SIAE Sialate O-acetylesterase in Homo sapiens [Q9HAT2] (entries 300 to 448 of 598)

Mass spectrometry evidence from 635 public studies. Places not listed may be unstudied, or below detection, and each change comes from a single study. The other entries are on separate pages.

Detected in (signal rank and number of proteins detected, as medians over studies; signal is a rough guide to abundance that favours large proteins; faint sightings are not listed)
* iPSC-derived cardiomyocytes: no. 4100 of 6500 (3 studies, 3900 to 5000)
* A549 cells (Homo sapiens with Influenza A virus): no. 4800 of 8800 (2 studies, 4600 to 5100)
* breast: no. 4200 of 6600 (2 studies, 3400 to 5000)
* SH-SY5Y cells: no. 4700 of 8400 (5 studies, 3600 to 5800)
* iPSC-derived myoblasts: no. 3900 of 5700 (1 study)
* NCI-H1568 cells: no. 4400 of 7200 (1 study)
* RKO cells: no. 4500 of 7300 (1 study)
* 22Rv1 cells: no. 4100 of 6000 (3 studies, 3200 to 4100)
* HAP1 cells: no. 4700 of 7900 (4 studies, 2900 to 5300)
* bone marrow mesenchymal stem cells: no. 4400 of 7100 (1 study)
* MCF7 and T47D cells: no. 4600 of 7400 (1 study)
* HEK293 cells: no. 5100 of 9200 (3 studies, 4900 to 5900)
* IMR-90 cells: no. 4600 of 7500 (1 study)
* foreskin fibroblasts: no. 4500 of 7200 (1 study)
* OCI-AML5 cells: no. 4100 of 5900 (1 study)
* GAMG cells: no. 4400 of 6600 (1 study)
* dermal microvascular endothelial cells: no. 4300 of 6500 (1 study)
* MCF10A cells: no. 4600 of 7300 (4 studies, 3300 to 6300)
* GSC456 glioblastoma stem cells: no. 4500 of 7000 (1 study)
* melanoma: no. 4700 of 7300 (3 studies, 3300 to 4900)
* HFFF2 cells (Homo sapiens with Human betaherpesvirus 5): no. 4500 of 6800 (1 study)
* HEK293T cells: no. 4700 of 7200 (4 studies, 3300 to 6300)
* iPSC-derived neurons: no. 4600 of 6900 (3 studies, 3000 to 5500)
* medulloblastoma: no. 5000 of 8200 (1 study)
* cultured cancer cells: no. 5000 of 8300 (1 study)
* medulloblastoma tumor: no. 5000 of 8300 (1 study)
* thoracic aorta: no. 4600 of 6800 (1 study)
* osteoblasts: no. 4700 of 7100 (1 study)
* urothelial cells: no. 4800 of 7500 (1 study)
* cardiac organoids: no. 4500 of 6600 (1 study)
* urothelial cells (Homo sapiens with BK polyomavirus): no. 4800 of 7500 (1 study)
* mesenchymal stem cells: no. 4900 of 7500 (1 study)
* OV231 cells: no. 4800 of 7200 (1 study)
* Flp-In T-REx 293 cells: no. 5200 of 8300 (1 study)
* prostate cancer cells: no. 5600 of 9600 (1 study)
* MFM223 and MDA-MB-231 cells: no. 4800 of 6900 (1 study)
* MOLM-13 cells: no. 5000 of 7600 (2 studies, 3900 to 6100)
* JJN-3 cells: no. 5300 of 8400 (1 study)
* H441 cells: no. 5000 of 7600 (1 study)
* HT-29 cells: no. 5600 of 9100 (3 studies, 4100 to 5700)
* PANC-1 cells: no. 5200 of 7800 (1 study)
* OVCAR-3 cells: no. 5500 of 8700 (2 studies, 4300 to 6600)
* BT-474 cells: no. 5200 of 8000 (2 studies, 3800 to 6700)
* A375 cells: no. 5600 of 9000 (1 study)
* T-REx-293 cells: no. 5600 of 8900 (1 study)
* iPSC-derived neuronal cells: no. 5200 of 7600 (1 study)
* NCI-H2030 cells: no. 5300 of 7900 (1 study)
* HaCaT cells: no. 5700 of 9000 (2 studies, 5100 to 6300)
* MV4-11 cells: no. 5600 of 8400 (2 studies, 4600 to 6500)
* NCI-H1975 cells: no. 5400 of 7900 (1 study)
* SK-MEL-28 cells: no. 6500 of 11000 (1 study)
* head and neck squamous cell carcinoma tumor: no. 6100 of 9200 (1 study)
* embryoid bodies: no. 6200 of 8900 (1 study)
* MDA-MB-468 cells: no. 7000 of 11000 (1 study)
* 1321N1 cells: no. 7500 of 11000 (1 study)
* Merkel cell carcinoma xenograft tumor (Homo sapiens with Mus musculus): no. 7400 of 11000 (1 study)

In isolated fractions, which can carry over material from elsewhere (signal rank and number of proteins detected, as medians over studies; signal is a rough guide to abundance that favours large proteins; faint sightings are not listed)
* substantia nigra pars compacta, neuromelanin granules: no. 68 of 1200 (1 study)
* HBEC34-KT cells, culture medium: no. 210 of 5000 (1 study)
* blood plasma, depleted of abundant proteins: no. 180 of 2200 (3 studies, 120 to 210)
* Caco-2 cells, culture medium: no. 190 of 2200 (1 study)
* substantia nigra, neuromelanin granules: no. 210 of 1800 (1 study)
* colorectal cancer organoids, culture medium: no. 300 of 3700 (1 study)
* urine, extracellular vesicles: no. 300 of 2800 (2 studies, 180 to 410)
* PANC-1 cells, culture medium: no. 200 of 1200 (1 study)
* LS1034 cells, culture medium: no. 460 of 5700 (1 study)
* wastewater, soluble fraction (Homo sapiens with Sus scrofa with Gallus gallus with Bos taurus with Rattus norvegicus with Mus musculus): no. 160 of 620 (1 study)
* KM12L4a cells, culture medium: no. 350 of 2700 (1 study)
* nasal epithelial cells, mucus: no. 420 of 4000 (1 study)
* A549 cells, late endosomes (Homo sapiens with Influenza A virus): no. 600 of 7200 (1 study)
* pancreatic stellate cells, culture medium: no. 250 of 1100 (1 study)
* bone marrow mesenchymal stromal cells, culture medium: no. 350 of 1900 (1 study)
* bronchial epithelial cells, mucus: no. 500 of 4000 (1 study)
* HEK293T cells, lysosomes: no. 450 of 2700 (1 study)
* pancreatic ductal adenocarcinoma cells, secretome: no. 520 of 3100 (1 study)
* RKO cells, culture medium: no. 450 of 2200 (1 study)
* MIA PaCa-2 cells, culture medium: no. 490 of 2500 (3 studies, 79 to 560)
* adipocytes, culture medium: no. 390 of 1600 (1 study)
* pancreatic cancer cell lines, culture medium: no. 650 of 4100 (1 study)
* hippocampus, lysis buffer extract: no. 680 of 4300 (1 study)
* stem cells from human exfoliated deciduous teeth, culture medium: no. 490 of 2100 (1 study)
* LoVo cells, culture medium: no. 520 of 2100 (1 study)
* dental pulp stem cells, culture medium: no. 580 of 2300 (1 study)
* SW480 cells, culture medium: no. 890 of 5100 (1 study)
* cancer-associated fibroblasts, culture medium: no. 900 of 4100 (1 study)
* MDA-MB-231 cells, culture medium: no. 770 of 2700 (1 study)
* metastatic melanoma tissue, extracellular vesicles: no. 1200 of 6000 (1 study)
* ASC52telo cells, extracellular vesicles: no. 920 of 3700 (1 study)
* engineered vascular tissue, soluble extract: no. 1400 of 8100 (1 study)
* angular gyrus, sarkosyl-insoluble fraction: no. 1200 of 4000 (1 study)
* colorectal cancer cell lines, culture medium: no. 1200 of 4100 (1 study)
* A549 cells, early endosomes (Homo sapiens with Influenza A virus): no. 2200 of 7400 (1 study)

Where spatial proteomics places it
* lysosome: U2OS cells, Flp-In 293 cells, MRC-5 cells, fibroblasts, HFFF2 cells, liver, HEK293 cells, SGBS adipocytes, SGBS preadipocytes, iNeurons, A549 cells

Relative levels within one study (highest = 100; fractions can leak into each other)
* biliary tract cancer cell lines 100, large intestine cancer cell lines 54, endometrium cancer cell lines 43, breast cancer cell lines 42, down to autonomic ganglia cancer cell lines 13
* HCC70 cells 100, HCC1569 cells 79, HCC1937 cells 59, LCC2 cells 56, down to BT-549 cells 34
* T47D cells 100, BT-20 cells 48, HCC1143 cells 44, MDA-MB-157 cells 43, down to CAL-51 cells 27
* HCC2157 cells 100, MDA-MB-231 cells 47, HCC1937 cells 46, HCC1599 cells 35, down to SUM185PE cells 23
* Kasumi-10 cells 100, TMD5 cells 86, COG-LL-355h cells 40, MN-60 cells 34, down to NALL-1 cells 7
* TT cells 100, KYSE-270 cells 10, SU.86.86 cells 6
* HUVEC 100, iPSC-derived endothelial cells 94, induced pluripotent stem cells 13
* pancreatic cancer cell lines culture medium 100, cancer-associated fibroblasts culture medium 73, colorectal cancer cell lines culture medium 49, lung cancer cell lines culture medium 45
* MIA PaCa-2 cells 100, AsPC-1 cells 57, PANC-1 cells 42, HPAC cells 30, down to SW1990 cells 2
* LNCaP cells 100, HepG2 cells 19, MCF7 cells 11, GAMG cells 9, down to U2OS cells 2
* NCI-H1437 cells culture medium 100, NCI-H1975 cells culture medium 25, NCI-H23 cells culture medium 3
* fractions of HEK293T cells: REEP5-positive ER membrane vesicles 100, microsomes 31, whole 20
* fractions of HEK293T cells: SEC61b-positive ER membrane vesicles 100, microsomes 41, whole 23

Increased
* human 1BR3-hTERT immortalized fibroblasts; 6 Gy irradiation (48 h) vs untreated, in PBRM1 knockout cells: 2.4-fold (n=2)
* human 22Rv1 prostate cancer cells vs human RWPE-1 benign prostate epithelial cells; 22Rv1 prostate cancer cells vs benign RWPE-1 cells, both in MEM: 3.3-fold (n=3)
* human A431 epidermoid carcinoma cells; gefitinib (48 h) vs untreated, both with control siRNA: 1.5-fold (n=3)
* human A549 lung adenocarcinoma cells; bleomycin (60 ug/mL, 72 h) vs DMSO control: 2.1-fold (n=5)
* human A673 Ewing sarcoma cells with doxycycline-inducible EWSR1-FLI1 shRNA; doxycycline-induced EWSR1-FLI1 knockdown vs untreated: 2.1-fold (n=3)
* albumin-depleted amniotic fluid from pregnant women; about 31-33 weeks vs about 20 weeks of gestation: 1.9-fold (n=7)
* albumin-depleted amniotic fluid from pregnant women; about 31-33 weeks vs about 26 weeks of gestation: 1.6-fold (n=7)
* human ASC/TERT1 adipose-derived mesenchymal stem cells carrying an empty vector; osteogenic induction for 14 days vs growth medium (day 0), mock control cells: 2-fold (n=3)
* primary B cells isolated from human peripheral blood and cultured; EBV infection (4 days) vs uninfected: 1.5-fold (n=3)
* primary B cells isolated from human peripheral blood and cultured; EBV infection (7 days) vs uninfected: 2.5-fold (n=3)
* primary B cells isolated from human peripheral blood and cultured; EBV infection (14 days) vs uninfected: 3.5-fold (n=3)
* primary B cells isolated from human peripheral blood and cultured; EBV infection (28 days) vs uninfected: 3.4-fold (n=3)
* human CD4+ T cells infected in vitro with wild-type HIV-1; tazemetostat vs DMSO, wild-type HIV-1 infection: 2.6-fold (n=6)
* human cerebral organoids derived from stem cells; day 25 vs day 0 of differentiation: 1.9-fold (n=4)
* human cerebral organoids derived from stem cells; day 43 vs day 0 of differentiation: 1.9-fold (n=4)
* human cerebral organoids derived from stem cells; day 70 vs day 0 of differentiation: 2.8-fold (n=4)
* human cerebral organoids derived from stem cells; day 120 vs day 0 of differentiation: 3.4-fold (n=4)
* differentiated epithelial cells of human colon organoids grown in vitro vs stem cells of human colon organoids grown in vitro; differentiated cells vs stem cells: 1.6-fold (n=3)
* 10-week cortical organoids differentiated from human induced pluripotent stem cells vs human induced pluripotent stem cells (UCLiOO017-A-1 line); cortical organoids (IDMA medium) vs undifferentiated iPSCs: quantified only in IDMA organoid (n=3)
* 10-week cortical organoids differentiated from human induced pluripotent stem cells vs human induced pluripotent stem cells (UCLiOO017-A-1 line); cortical organoids (BrainPhys medium) vs undifferentiated iPSCs: quantified only in BrainPhys organoid (n=3)
* cultured human cells (FamB set); Torin vs DMSO: 1.5-fold (n=4)
* human neural stem cells differentiated in culture for 14 days vs human neural stem cells in culture; 14 days of differentiation (PBS) vs undifferentiated: 2.1-fold (n=3)
* human neocortex-derived neuroepithelial stem cell cultures; 30 days of differentiation vs undifferentiated stem cells: 13-fold (n=3)
* human neocortex-derived neuroepithelial stem cell cultures; 60 days of differentiation vs undifferentiated stem cells: 25-fold (n=3)
* human neocortex-derived neuroepithelial stem cell cultures; 90 days of differentiation vs undifferentiated stem cells: 12-fold (n=3)
* human neocortex-derived neuroepithelial stem cell cultures; 120 days of differentiation vs undifferentiated stem cells: 28-fold (n=2)
* adipocytes differentiated in culture from stromal vascular fraction cells of human subcutaneous adipose tissue; rosiglitazone vs solvent control: 1.7-fold (n=7)
* embryoid bodies differentiated from human H9 embryonic stem cells vs human H9 embryonic stem cells; embryoid body differentiation vs undifferentiated stem cells: 1.5-fold (n=3)
* embryoid bodies differentiated from human HS980 embryonic stem cells vs human HS980 embryonic stem cells; embryoid body differentiation vs undifferentiated stem cells: 2.4-fold (n=3)
* FACS-sorted erythroid cells from in vitro differentiation of human CD34+ hematopoietic stem and progenitor cells; orthochromatic stage vs polychromatophilic stage: 3-fold (n=4)
* human GSC456 glioblastoma stem cells; YRDC knockdown vs control knockdown, both in high threonine medium: 2.3-fold (n=4)
* human HAP1 cells; NUP58 hypomorphic mutant clones vs empty vector control, both early passage: 1.3-fold (n=3)
* human HEK293 cells; ATP5F1B knockout vs wild type: 3.3-fold (n=3)
* human HEK293 wild-type cells; hypoxia (1% O2, 1 week) vs normoxia (21% O2): 2.7-fold (n=3)
* human HEK293T cells; chronic heat stress 39 °C for 4 days vs 37 °C, wild type: 2.1-fold (n=3)
* human HEK293T cells; chronic heat stress 39 °C for 4 days vs 37 °C, Hsp90α knockout: 2.5-fold (n=3)
* human HEK293T cells; chronic heat stress 39 °C for 4 days vs 37 °C, Hsp90β knockout: 3.3-fold (n=3)
* 3D spheroids of primary human hepatocytes; serum-free substitute vs fetal bovine serum at seeding, 2 weeks culture: 1.7-fold (n=4)
* 3D spheroids of primary human hepatocytes; serum-free substitute vs fetal bovine serum at seeding, 3 weeks culture: 1.6-fold (n=4)
* human HT29 colorectal cancer cells; PHD2 and GSTP1 double knockout vs control: 2.1-fold (n=3)
* human hTERT RPE-1 retinal pigment epithelial cells; ionizing radiation-induced senescence vs proliferating cells: 3.1-fold (n=4)
* NP-40-soluble fraction of human IMR90 lung fibroblasts; replicative senescent vs proliferative: 2.1-fold (n=4)
* NP-40-soluble fraction of human IMR90 lung fibroblasts; replicative senescent vs proliferative, both ATP-supplemented: 2.2-fold (n=4)
* total lysate of human IMR90 lung fibroblasts; replicative senescent vs proliferative: 2.2-fold (n=4)